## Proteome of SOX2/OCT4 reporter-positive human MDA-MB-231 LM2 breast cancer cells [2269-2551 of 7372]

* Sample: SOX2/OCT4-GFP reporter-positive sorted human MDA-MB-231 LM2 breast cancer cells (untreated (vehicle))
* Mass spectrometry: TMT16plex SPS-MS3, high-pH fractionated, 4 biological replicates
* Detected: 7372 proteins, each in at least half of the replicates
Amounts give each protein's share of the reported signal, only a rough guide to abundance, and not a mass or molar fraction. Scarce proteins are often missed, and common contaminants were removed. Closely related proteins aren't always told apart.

2269. COPS3 (COP9 signalosome complex subunit 3) [Q9UNS2]: 0.013%
2270. ARHGAP17 (Rho GTPase-activating protein 17) [Q68EM7]: 0.013%
2271. REPS1 (RalBP1-associated Eps domain-containing protein 1) [Q96D71]: 0.013%
2272. CTGF (Connective tissue growth factor) [Q5M8T4]: 0.013%
2273. PRORP (Mitochondrial ribonuclease P catalytic subunit) [O15091]: 0.013%
2274. NDUFA10 (NADH dehydrogenase [ubiquinone] 1 alpha subcomplex subunit 10, mitochondrial) [O95299]: 0.013%
2275. CDC42 (Cell division control protein 42 homolog) [P60953]: 0.013%
2276. KDM5A (Lysine-specific demethylase 5A) [P29375]: 0.013%
2277. NUP62 (Nuclear pore glycoprotein p62) [P37198]: 0.013%
2278. AK2 (Adenylate kinase 2, mitochondrial) [A0A140VK93]: 0.013%
2279. SYAP1 (cDNA, FLJ95525, highly similar to Homo sapiens synapse associated protein 1, SAP47 homolog (Drosophila) (SYAP1), mRNA) [B2RBI2]: 0.013%
2280. SEPTIN10 (Septin-10) [Q9P0V9]: 0.013%
2281. MAPK9 (Mitogen-activated protein kinase 9) [P45984]: 0.013%
2282. INPP1 (INPP1 protein) [Q6IBG4]: 0.013%
2283. EDC3 (Enhancer of mRNA-decapping protein 3) [Q96F86]: 0.013%
2284. SEC62 (Translocation protein SEC62) [Q99442]: 0.013%
2285. TCF20 (Transcription factor 20 (AR1), isoform CRA_b) [W5ZR30]: 0.013%
2286. KRT19 (Keratin, type I cytoskeletal 19) [P08727]: 0.013%
2287. CC2D1A (Coiled-coil and C2 domain-containing protein 1A) [Q6P1N0]: 0.013%
2288. RAP2B (Uncharacterized protein DKFZp547A0616) [Q5JQ44]: 0.013%
2289. CRTAP (cDNA FLJ34453 fis, clone HLUNG2002429, highly similar to Homo sapiens cartilage-associated protein) [Q8NB01]: 0.013%
2290. GNPNAT1 (Glucosamine 6-phosphate N-acetyltransferase) [Q96EK6]: 0.013%
2291. COG4 (Component of oligomeric golgi complex 4, isoform CRA_d) [A0A024QZ89]: 0.013%
2292. GRWD1 (Glutamate-rich WD repeat-containing protein 1) [Q9BQ67]: 0.013%
2293. MORC2 (ATPase MORC2) [Q9Y6X9]: 0.013%
2294. RRP1 (RRP1 protein) [Q6PJJ2]: 0.013%
2295. KIF1C (Kinesin-like protein KIF1C) [O43896]: 0.013%
2296. PMM2 (Phosphomannomutase 2) [O15305]: 0.013%
2297. TRIOBP (TRIO and F-actin-binding protein) [Q9H2D6]: 0.013%
2298. PLP2 (Proteolipid protein 2) [Q04941]: 0.013%
2299. EMC1 (ER membrane protein complex subunit 1) [Q8N766]: 0.013%
2300. SEMA4B (Semaphorin-4B) [Q9NPR2]: 0.013%
2301. NMT1 (Glycylpeptide N-tetradecanoyltransferase) [Q96HI4]: 0.013%
2302. SREK1 (Splicing regulatory glutamine/lysine-rich protein 1) [Q8WXA9]: 0.013%
2303. SSBP1 (Single-stranded DNA binding protein 1) [A4D1U3]: 0.013%
2304. BUB3 (Mitotic checkpoint protein BUB3) [O43684]: 0.013%
2305. GNA13 (Guanine nucleotide binding protein (G protein), alpha 13, isoform CRA_a) [A0A024R8M0]: 0.013%
2306. SFN (14-3-3 protein sigma) [P31947]: 0.013%
2307. SPANXB1 (Sperm protein associated with the nucleus on the X chromosome B1) [Q9NS25]: 0.013%
2308. CIAPIN1 (Anamorsin) [Q6FI81]: 0.013%
2309. TUBG1 (Tubulin gamma-1 chain) [P23258]: 0.013%
2310. MEN (MEN protein) [V9H027]: 0.013%
2311. TRIM21 (E3 ubiquitin-protein ligase TRIM21) [P19474]: 0.013%
2312. CYP51A1 (Lanosterol 14-alpha demethylase) [Q16850]: 0.013%
2313. PIP4K2C (Phosphatidylinositol 5-phosphate 4-kinase type-2 gamma) [Q8TBX8]: 0.013%
2314. MAPK8 (Mitogen-activated protein kinase 8) [P45983]: 0.013%
2315. ATE1 (Arginyl-tRNA--protein transferase 1) [O95260]: 0.013%
2316. EIF3K (Eukaryotic translation initiation factor 3 subunit K) [Q9UBQ5]: 0.013%
2317. GPD1L (Glycerol-3-phosphate dehydrogenase 1-like protein) [Q8N335]: 0.013%
2318. LRCH1 (cDNA FLJ76690, highly similar to Homo sapiens neuronal protein isoform a mRNA) [A8KA33]: 0.013%
2319. KIF7 (Kinesin-like protein KIF7) [Q2M1P5]: 0.013%
2320. PHLDA1 (Pleckstrin homology-like domain family A member 1) [Q8WV24]: 0.013%
2321. IRS1 (Insulin receptor substrate 1) [P35568]: 0.013%
2322. SNTB2 (Beta-2-syntrophin) [Q13425]: 0.013%
2323. WDR26 (WD repeat-containing protein 26) [Q9H7D7]: 0.013%
2324. BLM (Bloom syndrome protein) [A0A3B3IT82]: 0.013%
2325. PATL1 (Protein PAT1 homolog 1) [Q86TB9]: 0.013%
2326. CMBL (Carboxymethylenebutenolidase homolog) [Q96DG6]: 0.013%
2327. TBC1D10A (TBC1 domain family, member 10A) [A7E244]: 0.013%
2328. MRPL38 (Large ribosomal subunit protein mL38) [Q96DV4]: 0.013%
2329. DDX56 (Probable ATP-dependent RNA helicase DDX56) [Q9NY93]: 0.013%
2330. SRSF1 (Serine/arginine-rich-splicing factor 1) [J3KTL2]: 0.013%
2331. POLE (DNA polymerase epsilon catalytic subunit A) [Q07864]: 0.013%
2332. PPP1R13L (Protein phosphatase 1, regulatory (Inhibitor) subunit 13 like, isoform CRA_a) [A0A024R0Q5]: 0.013%
2333. HELZ (Probable helicase with zinc finger domain) [P42694]: 0.013%
2334. MAGOH (Protein mago nashi homolog) [P61326]: 0.013%
2335. PTGES2 (Prostaglandin E synthase 2) [Q9H7Z7]: 0.013%
2336. UQCRC2 (Cytochrome b-c1 complex subunit 2, mitochondrial) [H3BRG4]: 0.013%
2337. ACOT1 (Acyl-CoA thioesterase 1) [A1L172]: 0.013%
2338. BROX (BRO1 domain-containing protein BROX) [Q5VW32]: 0.013%
2339. ARL1 (ADP-ribosylation factor-like protein 1) [P40616]: 0.013%
2340. Q9NXW1 (BJ-HCC-24 tumor antigen): 0.013%
2341. SP1 (Transcription factor Sp1) [P08047]: 0.013%
2342. PPIE (Peptidyl-prolyl cis-trans isomerase E) [A8KAM9]: 0.013%
2343. POLR3A (DNA-directed RNA polymerase III subunit RPC1) [O14802]: 0.013%
2344. TANC2 (Protein TANC2) [Q9HCD6]: 0.013%
2345. NCBP3 (Nuclear cap-binding protein subunit 3) [Q53F19]: 0.013%
2346. TXNL1 (Thioredoxin-like protein 1) [O43396]: 0.013%
2347. KPNA3 (Importin subunit alpha-4) [O00505]: 0.013%
2348. LYPLA2 (Lysophospholipase II, isoform CRA_f) [A0A140VJC9]: 0.013%
2349. PCID2 (PCI domain-containing protein 2) [Q5JVF3]: 0.013%
2350. PDXK (Pyridoxal kinase) [O00764]: 0.013%
2351. NBR1 (Next to BRCA1 gene 1 protein) [Q14596]: 0.013%
2352. PSMB1 (Proteasome subunit beta type-1) [P20618]: 0.013%
2353. RPA2 (Replication protein A 32 kDa subunit) [P15927]: 0.013%
2354. PPIC (Peptidyl-prolyl cis-trans isomerase) [A8K2Q6]: 0.013%
2355. PFDN5 (Prefoldin subunit 5) [Q99471]: 0.013%
2356. MGA (MAX gene-associated protein) [Q8IWI9]: 0.013%
2357. MED24 (Mediator of RNA polymerase II transcription subunit 24) [F5GY88]: 0.013%
2358. ARPC1B (Actin-related protein 2/3 complex subunit) [A4D275]: 0.013%
2359. ECHS1 (Enoyl Coenzyme A hydratase, short chain, 1, mitochondrial) [A0A384MDW7]: 0.013%
2360. PCYT1A (Choline-phosphate cytidylyltransferase A) [P49585]: 0.013%
2361. MLH1 (Hypothetical rhabdomyosarcoma antigen MU-RMS-40.5) [Q5GJ64]: 0.013%
2362. NUB1 (NEDD8 ultimate buster 1) [Q9Y5A7]: 0.013%
2363. TBC1D2B (TBC1 domain family member 2B) [Q9UPU7]: 0.013%
2364. PSMG1 (Proteasome assembly chaperone 1) [O95456]: 0.013%
2365. STRIP1 [A8K4U4]: 0.013%
2366. QRICH1 (Glutamine-rich 1) [A1L3Z9]: 0.013%
2367. EEF1E1 (Eukaryotic translation elongation factor 1 epsilon-1) [O43324]: 0.013%
2368. SLC38A1 (Solute carrier family 38, member 1, isoform CRA_a) [A0A024R124]: 0.013%
2369. FAM82A2 (Family with sequence similarity 82, member C, isoform CRA_a) [A0A024R9P6]: 0.013%
2370. GNS (N-acetylglucosamine-6-sulfatase) [A8K6V6]: 0.013%
2371. SPIN1 (Spindlin-1) [Q9Y657]: 0.013%
2372. DPF2 (D4, zinc and double PHD fingers family 2, isoform CRA_a) [A0A024R582]: 0.013%
2373. DNAJB6 (DnaJ homolog subfamily B member 6) [O75190]: 0.013%
2374. ERLIN1 (Erlin-1) [O75477]: 0.013%
2375. BCL2L2 (Bcl-2-like protein 2) [Q92843]: 0.013%
2376. MORF4L2 (cDNA FLJ44127 fis, clone THYMU2006420, highly similar to Mortality factor 4-like protein 2) [B3KWX6]: 0.013%
2377. ARMCX1 (Armadillo repeat-containing X-linked protein 1) [Q9P291]: 0.013%
2378. RBM4 (RNA-binding protein 4) [Q9BWF3]: 0.013%
2379. PUM2 (Pumilio homolog 2) [Q8TB72]: 0.013%
2380. DCTN3 (Dynactin subunit 3) [O75935]: 0.013%
2381. PLD3 (Phospholipase D family, member 3, isoform CRA_b) [A0A024R0Q4]: 0.013%
2382. POC5 (Centrosomal protein POC5) [Q8NA72]: 0.013%
2383. PARP14 (Protein mono-ADP-ribosyltransferase PARP14) [Q460N5]: 0.013%
2384. LIMS1 (LIM and senescent cell antigen-like-containing domain protein 1) [P48059]: 0.013%
2385. CIC (Protein capicua homolog) [I3L2J0]: 0.013%
2386. RSU1 (Ras suppressor protein 1) [Q15404]: 0.013%
2387. PRKACA (Protein kinase, cAMP-dependent, catalytic, alpha, isoform CRA_c) [A0A024R7J0]: 0.013%
2388. SORD (Epididymis secretory sperm binding protein Li 95n) [V9HW89]: 0.013%
2389. TSEN34 (tRNA-splicing endonuclease subunit Sen34) [Q9BSV6]: 0.013%
2390. DNAJB4 (DnaJ homolog subfamily B member 4) [Q9UDY4]: 0.013%
2391. SP100 (Nuclear autoantigen Sp-100) [P23497]: 0.013%
2392. STAT5B (Signal transducer and activator of transcription) [Q59H39]: 0.013%
2393. THUMPD3 (tRNA (guanine(6)-N(2))-methyltransferase THUMP3) [Q9BV44]: 0.013%
2394. METTL3 (N(6)-adenosine-methyltransferase catalytic subunit METTL3) [Q86U44]: 0.013%
2395. HIBCH (3-hydroxyisobutyryl-CoA hydrolase, mitochondrial) [A0A140VJL0]: 0.013%
2396. RBPJ (Recombining binding protein suppressor of hairless) [Q06330]: 0.013%
2397. AARSD1 (Alanyl-tRNA editing protein Aarsd1) [Q9BTE6]: 0.013%
2398. CHML (Rab proteins geranylgeranyltransferase component A 2) [P26374]: 0.013%
2399. C16orf62 (VPS35 endosomal protein sorting factor-like) [E7EWW0]: 0.013%
2400. MLEC (Malectin) [Q14165]: 0.013%
2401. TSN (Translin) [Q15631]: 0.013%
2402. GSTK1 (GSTK1 protein) [Q2NLC8]: 0.013%
2403. IKBKB (Inhibitor of nuclear factor kappa-B kinase subunit beta) [O14920]: 0.013%
2404. CCDC50 (Coiled-coil domain-containing protein 50) [Q8IVM0]: 0.013%
2405. ANKLE2 (Ankyrin repeat and LEM domain-containing protein 2) [Q86XL3]: 0.013%
2406. CHD1L (Chromodomain helicase DNA binding protein 1-like isoform A) [X5D2E5]: 0.013%
2407. UBE2T (Ubiquitin-conjugating enzyme E2 T) [Q9NPD8]: 0.013%
2408. PRMT3 (Protein arginine N-methyltransferase 3) [O60678]: 0.013%
2409. DCP1A (mRNA-decapping enzyme 1A) [Q9NPI6]: 0.013%
2410. PDE4DIP (Myomegalin) [Q5VU43]: 0.013%
2411. FAF1 (FAS-associated factor 1) [Q9UNN5]: 0.013%
2412. SNX3 (Sorting nexin-3) [O60493]: 0.013%
2413. RAB34 (Ras-related protein Rab-34) [Q9BZG1]: 0.013%
2414. BAIAP2L1 (BAR/IMD domain-containing adapter protein 2-like 1) [Q9UHR4]: 0.013%
2415. PRPSAP1 (Phosphoribosyl pyrophosphate synthetase-associated protein 1, isoform CRA_a) [A0A024R8M4]: 0.013%
2416. ERLIN2 (Erlin-2) [O94905]: 0.013%
2417. CCND1 (CCND1 protein) [Q6FI00]: 0.013%
2418. HZGJ (Dynein axonemal assembly factor 10) [Q86YQ0]: 0.013%
2419. SIPA1L1 (Signal-induced proliferation-associated 1-like protein 1) [O43166]: 0.013%
2420. PYCR2 (Pyrroline-5-carboxylate reductase) [A0A0S2Z5U6]: 0.013%
2421. RRAS2 (Ras-related protein R-Ras2) [P62070]: 0.013%
2422. HNRNPM (Heterogeneous nuclear ribonucleoprotein M) [M0QZM1]: 0.013%
2423. SCAF4 (Splicing factor, arginine/serine-rich 15) [Q0P607]: 0.013%
2424. CALCOCO1 (Calcium-binding and coiled-coil domain-containing protein 1) [Q9P1Z2]: 0.013%
2425. UGCG (UDP-glucose ceramide glucosyltransferase, isoform CRA_a) [A0A024R157]: 0.013%
2426. DNPEP (Uncharacterized protein DNPEP) [Q53SB6]: 0.013%
2427. TBC1D13 (TBC1 domain family member 13) [Q9NVG8]: 0.013%
2428. CCDC124 (Coiled-coil domain-containing protein 124) [Q96CT7]: 0.013%
2429. UTP11 (Probable U3 small nucleolar RNA-associated protein 11) [Q9Y3A2]: 0.013%
2430. DOCK10 (Dedicator of cytokinesis protein 10) [Q96BY6]: 0.013%
2431. BCL10 (B-cell lymphoma/leukemia 10) [O95999]: 0.013%
2432. SURF6 (Surfeit locus protein 6) [O75683]: 0.013%
2433. HADH (Testis secretory sperm-binding protein Li 203a) [A0A140VK76]: 0.013%
2434. NUDT5 (ADP-sugar pyrophosphatase) [A6NFX8]: 0.013%
2435. DRAP1 (Dr1-associated corepressor) [C9JCC6]: 0.013%
2436. CD3EAP (cDNA FLJ75784, highly similar to Homo sapiens CD3E antigen, epsilon polypeptide associated protein (CD3EAP), mRNA) [A8K818]: 0.013%
2437. CRKL (Crk-like protein) [P46109]: 0.013%
2438. NPC1 (NPC intracellular cholesterol transporter 1) [O15118]: 0.013%
2439. KAT7 (Histone acetyltransferase KAT7) [O95251]: 0.013%
2440. MRPL12 (Large ribosomal subunit protein bL12m) [P52815]: 0.013%
2441. C11orf68 (UPF0696 protein C11orf68) [Q9H3H3]: 0.013%
2442. XRCC1 (X-ray repair complementing defective repair in Chinese hamster cells 1, isoform CRA_b) [A0A024R0S8]: 0.013%
2443. LAMC2 (Laminin subunit gamma-2) [Q13753]: 0.012%
2444. COG2 (Component of oligomeric golgi complex 2, isoform CRA_a) [B1ALW7]: 0.012%
2445. KHDC4 (KH homology domain-containing protein 4) [Q7Z7F0]: 0.012%
2446. CCDC91 (Uncharacterized protein) [A0A024RAW6]: 0.012%
2447. MECP2 (Methyl-CpG-binding protein 2) [A0A140VKC4]: 0.012%
2448. MAP4K4 (Mitogen-activated protein kinase kinase kinase kinase 4, isoform CRA_a) [A0A0D9SEY1]: 0.012%
2449. GSK3B (Glycogen synthase kinase-3 beta) [B5BUC0]: 0.012%
2450. HAUS6 (HAUS augmin-like complex subunit 6) [Q7Z4H7]: 0.012%
2451. EED (Polycomb protein EED) [O75530]: 0.012%
2452. FRG1 (Protein FRG1) [Q14331]: 0.012%
2453. LRRC8A (Leucine rich repeat containing 8 family, member A, isoform CRA_a) [A0A024R892]: 0.012%
2454. ARMC8 (Armadillo repeat-containing protein 8) [Q8IUR7]: 0.012%
2455. UBQLN2 (cDNA FLJ56541, highly similar to Ubiquilin-2) [B4DZF1]: 0.012%
2456. LEO1 (RNA polymerase-associated protein LEO1) [Q8WVC0]: 0.012%
2457. LRRC42 (Leucine-rich repeat-containing protein 42) [Q9Y546]: 0.012%
2458. EHMT2 (Histone-lysine N-methyltransferase EHMT2) [A2ABF8]: 0.012%
2459. DCBLD2 (cDNA FLJ61618, highly similar to Discoidin, CUB and LCCL domain-containing protein 2) [B7Z7Y3]: 0.012%
2460. SEH1L (Nucleoporin SEH1) [Q96EE3]: 0.012%
2461. EIF2D (Eukaryotic translation initiation factor 2D) [P41214]: 0.012%
2462. TNFRSF10A (Tumor necrosis factor receptor superfamily member 10A) [F8U8C0]: 0.012%
2463. SLU7 (Pre-mRNA-splicing factor SLU7) [O95391]: 0.012%
2464. HEATR6 (HEAT repeat-containing protein 6) [Q6AI08]: 0.012%
2465. NCOA5 (Nuclear receptor coactivator 5) [Q9HCD5]: 0.012%
2466. GTF2E2 (Transcription initiation factor IIE subunit beta) [P29084]: 0.012%
2467. PANK4 (4'-phosphopantetheine phosphatase) [Q9NVE7]: 0.012%
2468. LMF2 (Lipase maturation factor 2) [Q9BU23]: 0.012%
2469. UEVLD (Ubiquitin-conjugating enzyme E2 variant 3) [Q8IX04]: 0.012%
2470. IRF2BPL (Probable E3 ubiquitin-protein ligase IRF2BPL) [Q9H1B7]: 0.012%
2471. MTA3 (Metastasis-associated protein MTA3) [E7EQY4]: 0.012%
2472. POLR1F (DNA-directed RNA polymerase I subunit RPA43) [Q3B726]: 0.012%
2473. MPP1 (55 kDa erythrocyte membrane protein) [Q00013]: 0.012%
2474. WDR82 (WD repeat-containing protein 82) [Q6UXN9]: 0.012%
2475. CSNK2B (Casein kinase II subunit beta) [N0E4C7]: 0.012%
2476. AKR1C3 (Aldo-keto reductase family 1 member C3) [A0A0A0MSS8]: 0.012%
2477. RTFDC1 (Replication termination factor 2) [B4DXL5]: 0.012%
2478. MRPL37 (Large ribosomal subunit protein mL37) [Q9BZE1]: 0.012%
2479. ATP6V0A1 (V-type proton ATPase 116 kDa subunit a 1) [Q93050]: 0.012%
2480. AGFG1 (ArfGAP with FG repeats 1 isoform 2) [A0A0S2Z462]: 0.012%
2481. TMED2 (Transmembrane emp24 domain-containing protein 2) [Q15363]: 0.012%
2482. RPP30 (Ribonuclease P protein subunit p30) [P78346]: 0.012%
2483. MPI (Mannose-6-phosphate isomerase) [P34949]: 0.012%
2484. CRAT (Carnitine O-acetyltransferase) [P43155]: 0.012%
2485. SMURF2 (E3 ubiquitin-protein ligase SMURF2) [Q9HAU4]: 0.012%
2486. PELP1 (Proline-, glutamic acid- and leucine-rich protein 1) [Q8IZL8]: 0.012%
2487. GMIP (cDNA FLJ56574, highly similar to GEM-interacting protein) [B4DLZ1]: 0.012%
2488. TBC1D23 (TBC1 domain family member 23) [Q9NUY8]: 0.012%
2489. AAK1 (AP2-associated protein kinase 1) [Q2M2I8]: 0.012%
2490. A0A384P5L6 (Epididymis secretory sperm binding protein): 0.012%
2491. MYEF2 (Myelin expression factor 2, isoform CRA_b) [A0A0A0MQW0]: 0.012%
2492. ATG3 (Ubiquitin-like-conjugating enzyme ATG3) [Q9NT62]: 0.012%
2493. PSMA7 (Proteasome subunit alpha type) [Q05DH1]: 0.012%
2494. CLPB (Mitochondrial disaggregase) [Q9H078]: 0.012%
2495. CD46 (Membrane cofactor protein) [P15529]: 0.012%
2496. MAP2K1 (Dual specificity mitogen-activated protein kinase kinase 1) [Q02750]: 0.012%
2497. TOX4 (TOX high mobility group box family member 4) [O94842]: 0.012%
2498. BOP1 (Ribosome biogenesis protein BOP1) [Q14137]: 0.012%
2499. YBX3 (Y-box-binding protein 3) [P16989]: 0.012%
2500. IRF2BP2 (Interferon regulatory factor 2-binding protein 2) [Q7Z5L9]: 0.012%
2501. GALNT1 (Polypeptide N-acetylgalactosaminyltransferase) [A0A024RC48]: 0.012%
2502. ABHD6 (Lipase) [Q9HBL9]: 0.012%
2503. ZWILCH (Protein zwilch homolog) [Q9H900]: 0.012%
2504. S100A10 (Protein S100-A10) [P60903]: 0.012%
2505. TIMM21 (Chromosome 18 open reading frame 55, isoform CRA_b) [A8K1K8]: 0.012%
2506. TTC4 (Tetratricopeptide repeat protein 4) [O95801]: 0.012%
2507. HAGH (Hydroxyacylglutathione hydrolase, mitochondrial) [Q16775]: 0.012%
2508. ATG16L1 (Autophagy-related protein 16-1 isoform 2) [L7UQD0]: 0.012%
2509. NDUFB5 (NADH dehydrogenase [ubiquinone] 1 beta subcomplex subunit 5, mitochondrial) [O43674]: 0.012%
2510. CYB5R3 (NADH-cytochrome b5 reductase) [A0A024R4X0]: 0.012%
2511. SETX (Probable helicase senataxin) [Q7Z333]: 0.012%
2512. TFG (Protein TFG) [Q92734]: 0.012%
2513. SLC39A14 (Metal cation symporter ZIP14) [Q15043]: 0.012%
2514. GAK (Cyclin-G-associated kinase) [O14976]: 0.012%
2515. CLPTM1L (Lipid scramblase CLPTM1L) [Q96KA5]: 0.012%
2516. ARK2N (Protein ARK2N) [Q96B23]: 0.012%
2517. ZRANB2 (Zinc finger Ran-binding domain-containing protein 2) [O95218]: 0.012%
2518. TRIM36 (E3 ubiquitin-protein ligase TRIM36) [Q9NQ86]: 0.012%
2519. RAB5A (RAB5A, member RAS oncogene family, isoform CRA_a) [A0A024R2K1]: 0.012%
2520. YTHDF1 (YTH domain-containing family protein 1) [Q9BYJ9]: 0.012%
2521. GNPDA1 (Glucosamine-6-phosphate deaminase 1) [P46926]: 0.012%
2522. YTHDF2 (YTH domain-containing family protein 2) [Q9Y5A9]: 0.012%
2523. TAF7 (Transcription initiation factor TFIID subunit 7) [Q15545]: 0.012%
2524. GTF3C1 (Uncharacterized protein DKFZp686A111) [Q6AHZ7]: 0.012%
2525. FCHSD1 (F-BAR and double SH3 domains protein 1) [Q86WN1]: 0.012%
2526. ELP2 (Elongator complex protein 2) [Q6IA86]: 0.012%
2527. DDOST (Dolichyl-diphosphooligosaccharide--protein glycosyltransferase 48 kDa subunit) [P39656]: 0.012%
2528. PAIP1 (Polyadenylate-binding protein-interacting protein 1) [Q9H074]: 0.012%
2529. SRCAP (Helicase SRCAP) [Q6ZRS2]: 0.012%
2530. PAK1IP1 (p21-activated protein kinase-interacting protein 1) [Q9NWT1]: 0.012%
2531. CDC23 (Cell division cycle protein 23 homolog) [Q9UJX2]: 0.012%
2532. PAXBP1 (PAX3- and PAX7-binding protein 1) [Q9Y5B6]: 0.012%
2533. PDPR (Pyruvate dehydrogenase phosphatase regulatory subunit, mitochondrial) [Q8NCN5]: 0.012%
2534. PFKFB3 (6-phosphofructo-2-kinase/fructose-2,6-bisphosphatase 3) [A0A1W2PR17]: 0.012%
2535. CAMK2D (Calcium/calmodulin-dependent protein kinase type II subunit delta) [E9PBG7]: 0.012%
2536. HMGN2 (Non-histone chromosomal protein HMG-17) [P05204]: 0.012%
2537. TONSL (Tonsoku-like protein) [Q96HA7]: 0.012%
2538. URGCP (cDNA, FLJ95100, highly similar to Homo sapiens up-regulated gene 4 (URG4), mRNA) [B2RAT5]: 0.012%
2539. COMMD4 (COMM domain-containing protein 4) [Q9H0A8]: 0.012%
2540. GOLPH3 (Golgi phosphoprotein 3) [Q9H4A6]: 0.012%
2541. TCF25 (Ribosome quality control complex subunit TCF25) [Q9BQ70]: 0.012%
2542. GSTCD (Glutathione S-transferase C-terminal domain-containing protein) [Q8NEC7]: 0.012%
2543. GPATCH4 (G patch domain-containing protein 4) [Q5T3I0]: 0.012%
2544. KATNB1 (Katanin p80 WD40 repeat-containing subunit B1) [Q9BVA0]: 0.012%
2545. AASDHPPT (L-aminoadipate-semialdehyde dehydrogenase-phosphopantetheinyl transferase) [Q9NRN7]: 0.012%
2546. EZH2 (Histone-lysine N-methyltransferase EZH2) [Q15910]: 0.012%
2547. AMPH (Amphiphysin) [P49418]: 0.012%
2548. TBCEL (Tubulin-specific chaperone cofactor E-like protein) [Q5QJ74]: 0.012%
2549. INPP5F (Phosphatidylinositide phosphatase SAC2) [Q9Y2H2]: 0.012%
2550. BLVRA (Biliverdin reductase A) [A0A140VJF4]: 0.012%
2551. EXOC6B (Exocyst complex component 6B) [Q9Y2D4]: 0.012%